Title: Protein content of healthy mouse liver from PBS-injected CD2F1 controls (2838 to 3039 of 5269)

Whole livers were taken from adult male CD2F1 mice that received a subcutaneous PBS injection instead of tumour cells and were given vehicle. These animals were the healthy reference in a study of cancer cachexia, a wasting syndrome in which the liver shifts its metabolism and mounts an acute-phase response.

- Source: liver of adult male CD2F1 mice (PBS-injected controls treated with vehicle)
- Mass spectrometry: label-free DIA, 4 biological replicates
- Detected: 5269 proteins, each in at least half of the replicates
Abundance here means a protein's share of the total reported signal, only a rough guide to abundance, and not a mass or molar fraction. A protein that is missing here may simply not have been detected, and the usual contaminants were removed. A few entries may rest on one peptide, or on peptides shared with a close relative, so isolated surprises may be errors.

Fam98b (Protein FAM98B) [Q80VD1]: 27 ppm; Son (Protein SON) [Q9QX47]: 27 ppm; Fam210a (Protein FAM210A) [Q8BGY7]: 27 ppm; Dpy30 (Protein dpy-30 homolog) [Q99LT0]: 27 ppm; Atp6v0a1 (V-type proton ATPase 116 kDa subunit a 1) [Q9Z1G4]: 27 ppm; Clec4f (C-type lectin domain family 4 member F) [P70194]: 27 ppm; Atxn10 (Ataxin-10) [P28658]: 27 ppm; Map7d1 (MAP7 domain-containing protein 1) [A2AJI0]: 27 ppm; Dctn1 (Dynactin subunit 1) [O08788]: 27 ppm; Hbb-y (Hemoglobin subunit epsilon-Y2) [P02104]: 27 ppm; Ppp2r5e (Serine/threonine-protein phosphatase 2A 56 kDa regulatory subunit epsilon isoform) [Q61151]: 27 ppm; Shfl (Shiftless antiviral inhibitor of ribosomal frameshifting protein homolog) [Q8CAK3]: 27 ppm; Ptpn11 (Tyrosine-protein phosphatase non-receptor type 11) [P35235]: 27 ppm; Lrrfip1 (Leucine-rich repeat flightless-interacting protein 1) [Q3UZ39]: 27 ppm; Pigs (GPI-anchor transamidase component PIGS) [Q6PD26]: 27 ppm; Arhgap35 (Rho GTPase-activating protein 35) [Q91YM2]: 27 ppm; Snx12 (Sorting nexin-12) [O70493]: 27 ppm; Usp39 (Ubiquitin carboxyl-terminal hydrolase 39) [Q3TIX9]: 27 ppm; Dhrs3 (Short-chain dehydrogenase/reductase 3) [O88876]: 27 ppm; Hint3 (Adenosine 5'-monophosphoramidase HINT3) [Q9CPS6]: 27 ppm.
Serping1 (Plasma protease C1 inhibitor) [P97290]: 27 ppm; Clca3a1 (Calcium-activated chloride channel regulator 3A-1) [Q9QX15]: 27 ppm; Dnajc22 (DnaJ homolog subfamily C member 22) [Q8CHS2]: 27 ppm; Dpep1 (Dipeptidase 1) [P31428]: 27 ppm; Lsm6 (U6 snRNA-associated Sm-like protein LSm6) [P62313]: 27 ppm; Mrps25 (Small ribosomal subunit protein mS25) [Q9D125]: 27 ppm; Tnpo3 (Transportin-3) [Q6P2B1]: 27 ppm; Dis3 (Exosome complex exonuclease RRP44) [Q9CSH3]: 27 ppm; Q9D9H8 (Mitochondrial protein C2orf69 homolog): 27 ppm; Smc3 (Structural maintenance of chromosomes protein 3) [Q9CW03]: 27 ppm; Gprin3 (G protein-regulated inducer of neurite outgrowth 3) [Q8BWS5]: 27 ppm; Uros (Uroporphyrinogen-III synthase) [P51163]: 27 ppm; Col4a1 (Collagen alpha-1(IV) chain) [P02463]: 27 ppm; Celsr3 (Cadherin EGF LAG seven-pass G-type receptor 3) [Q91ZI0]: 27 ppm; Cryzl2 (Quinone oxidoreductase-like protein 2) [Q3UNZ8]: 27 ppm; Prkab1 (5'-AMP-activated protein kinase subunit beta-1) [Q9R078]: 27 ppm; Pgm5 (Phosphoglucomutase-like protein 5) [Q8BZF8]: 27 ppm; Pno1 (RNA-binding protein PNO1) [Q9CPS7]: 27 ppm; Prkaa2 (5'-AMP-activated protein kinase catalytic subunit alpha-2) [Q8BRK8]: 26 ppm; Fkbp5 (Peptidyl-prolyl cis-trans isomerase FKBP5) [Q64378]: 26 ppm.
Sphk2 (Sphingosine kinase 2) [Q9JIA7]: 26 ppm; Phykpl (5-phosphohydroxy-L-lysine phospho-lyase) [Q8R1K4]: 26 ppm; Spg7 (Mitochondrial inner membrane m-AAA protease component paraplegin) [Q3ULF4]: 26 ppm; Ighg2b (Immunoglobulin heavy constant gamma 2B) [P01867]: 26 ppm; Tut7 (Terminal uridylyltransferase 7) [Q5BLK4]: 26 ppm; Prkaa1 (5'-AMP-activated protein kinase catalytic subunit alpha-1) [Q5EG47]: 26 ppm; Pex26 (Peroxisome assembly protein 26) [Q8BGI5]: 26 ppm; F9 (Coagulation factor IX) [P16294]: 26 ppm; Klhdc7a (Kelch domain-containing protein 7A) [A2APT9]: 26 ppm; Znf326 (DBIRD complex subunit ZNF326) [O88291]: 26 ppm; Pde12 (2',5'-phosphodiesterase 12) [Q3TIU4]: 26 ppm; Rnf213 (E3 ubiquitin-protein ligase RNF213) [E9Q555]: 26 ppm; Tsr2 (Pre-rRNA-processing protein TSR2 homolog) [Q8C8T8]: 26 ppm; Dsc2 (Desmocollin-2) [P55292]: 26 ppm; Dhodh (Dihydroorotate dehydrogenase (quinone), mitochondrial) [O35435]: 26 ppm; U2surp (U2 snRNP-associated SURP motif-containing protein) [Q6NV83]: 26 ppm; Mob1b/Mob1a (MOB kinase activator 1B) [Q8BPB0]: 26 ppm; Arhgap17 (Rho GTPase-activating protein 17) [Q3UIA2]: 26 ppm; Coa7 (Cytochrome c oxidase assembly factor 7) [Q921H9]: 26 ppm; Vps35l (VPS35 endosomal protein-sorting factor-like) [Q8BWQ6]: 26 ppm.
Msrb2 (Methionine-R-sulfoxide reductase B2, mitochondrial) [Q78J03]: 26 ppm; Ubap2l (Ubiquitin-associated protein 2-like) [Q80X50]: 26 ppm; Rbm10 (RNA-binding protein 10) [Q99KG3]: 26 ppm; Tigar (Fructose-2,6-bisphosphatase TIGAR) [Q8BZA9]: 26 ppm; Dmac1 (Distal membrane-arm assembly complex protein 1) [Q9CQ00]: 26 ppm; Ergic3 (Endoplasmic reticulum-Golgi intermediate compartment protein 3) [Q9CQE7]: 26 ppm; Mrpl16 (Large ribosomal subunit protein uL16m) [Q99N93]: 26 ppm; Ptpmt1 (Phosphatidylglycerophosphatase and protein-tyrosine phosphatase 1) [Q66GT5]: 26 ppm; Rab21 (Ras-related protein Rab-21) [P35282]: 26 ppm; Mrpl43 (Large ribosomal subunit protein mL43) [Q99N89]: 26 ppm; Mrpl20 (Large ribosomal subunit protein bL20m) [Q9CQL4]: 26 ppm; Dtnb (Dystrobrevin beta) [O70585]: 26 ppm; Abca3 (Phospholipid-transporting ATPase ABCA3) [Q8R420]: 26 ppm; Ints3 (Integrator complex subunit 3) [Q7TPD0]: 26 ppm; Abcf3 (ATP-binding cassette sub-family F member 3) [Q8K268]: 26 ppm; Colgalt1 (Procollagen galactosyltransferase 1) [Q8K297]: 26 ppm; Bpnt2 (Golgi-resident adenosine 3',5'-bisphosphate 3'-phosphatase) [Q80V26]: 26 ppm; Ano10 (Anoctamin-10) [Q8BH79]: 26 ppm; Snap23 (Synaptosomal-associated protein 23) [O09044]: 26 ppm; Pex11g (Peroxisomal membrane protein 11C) [Q6P6M5]: 26 ppm.
Brcc3 (Lys-63-specific deubiquitinase BRCC36) [P46737]: 26 ppm; Pnkd (Probable thioesterase PNKD) [Q69ZP3]: 26 ppm; Sel1l (Protein sel-1 homolog 1) [Q9Z2G6]: 26 ppm; Ube2r2 (Ubiquitin-conjugating enzyme E2 R2) [Q6ZWZ2]: 26 ppm; Trmt10c (tRNA methyltransferase 10 homolog C) [Q3UFY8]: 26 ppm; Q5EBG8 (Uncharacterized protein C1orf50 homolog): 26 ppm; Slc16a7 (Monocarboxylate transporter 2) [O70451]: 26 ppm; Abracl (Costars family protein ABRACL) [Q4KML4]: 26 ppm; Flot2 (Flotillin-2) [Q60634]: 26 ppm; Elac2 (Zinc phosphodiesterase ELAC protein 2) [Q80Y81]: 25 ppm; Lamtor5 (Ragulator complex protein LAMTOR5) [Q9D1L9]: 25 ppm; Usp19 (Ubiquitin carboxyl-terminal hydrolase 19) [Q3UJD6]: 25 ppm; Rnf185 (E3 ubiquitin-protein ligase RNF185) [Q91YT2]: 25 ppm; Klkb1 (Plasma kallikrein) [P26262]: 25 ppm; Ociad2 (OCIA domain-containing protein 2) [Q9D8W7]: 25 ppm; Nufip2 (FMR1-interacting protein NUFIP2) [Q5F2E7]: 25 ppm; Ppp4c (Serine/threonine-protein phosphatase 4 catalytic subunit) [P97470]: 25 ppm; Nat10 (RNA cytidine acetyltransferase) [Q8K224]: 25 ppm; Adam10 (Disintegrin and metalloproteinase domain-containing protein 10) [O35598]: 25 ppm; Serpina3m (Serine protease inhibitor A3M) [Q03734]: 25 ppm.
Fcsk (L-fucose kinase) [Q7TMC8]: 25 ppm; Vti1b (Vesicle transport through interaction with t-SNAREs homolog 1B) [O88384]: 25 ppm; Smap2 (Stromal membrane-associated protein 2) [Q7TN29]: 25 ppm; Acot2 (Acyl-coenzyme A thioesterase 2, mitochondrial) [Q9QYR9]: 25 ppm; Eef1e1 (Eukaryotic translation elongation factor 1 epsilon-1) [Q9D1M4]: 25 ppm; Rbm26 (RNA-binding protein 26) [Q6NZN0]: 25 ppm; Stag1 (Cohesin subunit SA-1) [Q9D3E6]: 25 ppm; Dpysl3 (Dihydropyrimidinase-related protein 3) [Q62188]: 25 ppm; Phkb (Phosphorylase b kinase regulatory subunit beta) [Q7TSH2]: 25 ppm; Nubp2 (Cytosolic Fe-S cluster assembly factor NUBP2) [Q9R061]: 25 ppm; Vamp5 (Vesicle-associated membrane protein 5) [Q9Z2P8]: 25 ppm; Commd2 (COMM domain-containing protein 2) [Q8BXC6]: 25 ppm; Mrpl10 (Large ribosomal subunit protein uL10m) [Q3TBW2]: 25 ppm; Efl1 (Elongation factor-like GTPase 1) [Q8C0D5]: 25 ppm; Flot1 (Flotillin-1) [O08917]: 25 ppm; Dpm3 (Dolichol-phosphate mannosyltransferase subunit 3) [Q9D1Q4]: 25 ppm; Rpe (Ribulose-phosphate 3-epimerase) [Q8VEE0]: 25 ppm; Serpina3n (Serine protease inhibitor A3N) [Q91WP6]: 25 ppm; Ciao1 (Probable cytosolic iron-sulfur protein assembly protein CIAO1) [Q99KN2]: 25 ppm; Des (Desmin) [P31001]: 25 ppm.
Grb7 (Growth factor receptor-bound protein 7) [Q03160]: 25 ppm; Ldlr (Low-density lipoprotein receptor) [P35951]: 25 ppm; Hnrnpdl (Heterogeneous nuclear ribonucleoprotein D-like) [Q9Z130]: 25 ppm; Cyp2u1 (Cytochrome P450 2U1) [Q9CX98]: 25 ppm; Slc16a10 (Monocarboxylate transporter 10) [Q3U9N9]: 25 ppm; Pik3r4 (Phosphoinositide 3-kinase regulatory subunit 4) [Q8VD65]: 25 ppm; Trip10 (Cdc42-interacting protein 4) [Q8CJ53]: 25 ppm; Agfg1 (Arf-GAP domain and FG repeat-containing protein 1) [Q8K2K6]: 25 ppm; Prmt1 (Protein arginine N-methyltransferase 1) [Q9JIF0]: 25 ppm; Hccs (Holocytochrome c-type synthase) [P53702]: 25 ppm; Itfg2 (KICSTOR complex protein ITFG2) [Q91WI7]: 25 ppm; Tiprl (TIP41-like protein) [Q8BH58]: 25 ppm; Uqcc4 (Ubiquinol-cytochrome c reductase complex assembly factor 4) [Q6RUT7]: 25 ppm; Ptpro (Receptor-type tyrosine-protein phosphatase O) [E9Q612]: 25 ppm; Pcna (Proliferating cell nuclear antigen) [P17918]: 25 ppm; Smarcc2 (SWI/SNF complex subunit SMARCC2) [Q6PDG5]: 25 ppm; Psmb9 (Proteasome subunit beta type-9) [P28076]: 25 ppm; Supt5h (Transcription elongation factor SPT5) [O55201]: 25 ppm; Mrto4 (mRNA turnover protein 4 homolog) [Q9D0I8]: 25 ppm; Mcrip2 (MAPK regulated corepressor interacting protein 2) [Q9CQB2]: 25 ppm.
Daam1 (Disheveled-associated activator of morphogenesis 1) [Q8BPM0]: 24 ppm; Prpf4 (U4/U6 small nuclear ribonucleoprotein Prp4) [Q9DAW6]: 24 ppm; Lrrc57 (Leucine-rich repeat-containing protein 57) [Q9D1G5]: 24 ppm; Ubtf (Nucleolar transcription factor 1) [P25976]: 24 ppm; Pdk1 ([Pyruvate dehydrogenase (acetyl-transferring)] kinase isozyme 1, mitochondrial) [Q8BFP9]: 24 ppm; Nt5c2 (Cytosolic purine 5'-nucleotidase) [Q3V1L4]: 24 ppm; Vamp8 (Vesicle-associated membrane protein 8) [O70404]: 24 ppm; Mrps16 (Small ribosomal subunit protein bS16m) [Q9CPX7]: 24 ppm; Ppt2 (Lysosomal thioesterase PPT2) [O35448]: 24 ppm; Psmg1 (Proteasome assembly chaperone 1) [Q9JK23]: 24 ppm; Cachd1 (VWFA and cache domain-containing protein 1) [Q6PDJ1]: 24 ppm; Tlcd4 (TLC domain-containing protein 4) [Q8CGF5]: 24 ppm; Timm21 (Mitochondrial import inner membrane translocase subunit Tim21) [Q8CCM6]: 24 ppm; Yipf5 (Protein YIPF5) [Q9EQQ2]: 24 ppm; Safb (Scaffold attachment factor B1) [D3YXK2]: 24 ppm; Gpld1 (Phosphatidylinositol-glycan-specific phospholipase D) [O70362]: 24 ppm; Atp9a (Probable phospholipid-transporting ATPase IIA) [O70228]: 24 ppm; Ifitm3 (Interferon-induced transmembrane protein 3) [Q9CQW9]: 24 ppm; Crat (Carnitine O-acetyltransferase) [P47934]: 24 ppm; Znfx1 (NFX1-type zinc finger-containing protein 1) [Q8R151]: 24 ppm.
Pea15 (Astrocytic phosphoprotein PEA-15) [Q62048]: 24 ppm; Rnf114 (E3 ubiquitin-protein ligase RNF114) [Q9ET26]: 24 ppm; Raf1 (RAF proto-oncogene serine/threonine-protein kinase) [Q99N57]: 24 ppm; Cox15 (Heme A synthase COX15) [Q8BJ03]: 24 ppm; Abhd12 (Lysophosphatidylserine lipase ABHD12) [Q99LR1]: 24 ppm; Vbp1 (Prefoldin subunit 3) [P61759]: 24 ppm; Cbx3 (Chromobox protein homolog 3) [P23198]: 24 ppm; Psmb10 (Proteasome subunit beta type-10) [O35955]: 24 ppm; Atp5if1 (ATPase inhibitor, mitochondrial) [O35143]: 24 ppm; Q9D7E4 (UPF0449 protein C19orf25 homolog): 24 ppm; Pak4 (Serine/threonine-protein kinase PAK 4) [Q8BTW9]: 24 ppm; Mrpl22 (Large ribosomal subunit protein uL22m) [Q8BU88]: 24 ppm; Mcu (Calcium uniporter protein, mitochondrial) [Q3UMR5]: 24 ppm; Gpcpd1 (Glycerophosphocholine phosphodiesterase GPCPD1) [Q8C0L9]: 24 ppm; Fdft1 (Squalene synthase) [P53798]: 24 ppm; Hspb1 (Heat shock protein beta-1) [P14602]: 24 ppm; Tapbp (Tapasin) [Q9R233]: 24 ppm; Cstf3 (Cleavage stimulation factor subunit 3) [Q99LI7]: 24 ppm; Clec4g (C-type lectin domain family 4 member G) [Q8BNX1]: 24 ppm; Arhgdib (Rho GDP-dissociation inhibitor 2) [Q61599]: 24 ppm.
Dact2 (Dapper homolog 2) [Q7TN08]: 24 ppm; Rpa1 (Replication protein A 70 kDa DNA-binding subunit) [Q8VEE4]: 24 ppm; Vac14 (Protein VAC14 homolog) [Q80WQ2]: 24 ppm; Babam2 (BRISC and BRCA1-A complex member 2) [Q8K3W0]: 24 ppm; Gorasp1 (Golgi reassembly-stacking protein 1) [Q91X51]: 24 ppm; Nfic (Nuclear factor 1 C-type) [P70255]: 24 ppm; Plekhf1 (Pleckstrin homology domain-containing family F member 1) [Q3TB82]: 24 ppm; Cyp2c55 (Cytochrome P450 2C55) [Q9D816]: 24 ppm; Zfyve1 (Zinc finger FYVE domain-containing protein 1) [Q810J8]: 24 ppm; Pex12 (Peroxisome assembly protein 12) [Q8VC48]: 24 ppm; Mrps26 (Small ribosomal subunit protein mS26) [Q80ZS3]: 24 ppm; Abcb6 (ATP-binding cassette sub-family B member 6) [Q9DC29]: 24 ppm; Pds5b (Sister chromatid cohesion protein PDS5 homolog B) [Q4VA53]: 24 ppm; Trmt61a (tRNA (adenine(58)-N(1))-methyltransferase catalytic subunit TRMT61A) [Q80XC2]: 24 ppm; Eif2b2 (Translation initiation factor eIF2B subunit beta) [Q99LD9]: 24 ppm; Pex11a (Peroxisomal membrane protein 11A) [Q9Z211]: 24 ppm; Tex2 (Testis-expressed protein 2) [Q6ZPJ0]: 23 ppm; Ipo4 (Importin-4) [Q8VI75]: 23 ppm; Polr2c (DNA-directed RNA polymerase II subunit RPB3) [P97760]: 23 ppm; Rala (Ras-related protein Ral-A) [P63321]: 23 ppm.
Rdh10 (Retinol dehydrogenase 10) [Q8VCH7]: 23 ppm; Ist1 (IST1 homolog) [Q9CX00]: 23 ppm.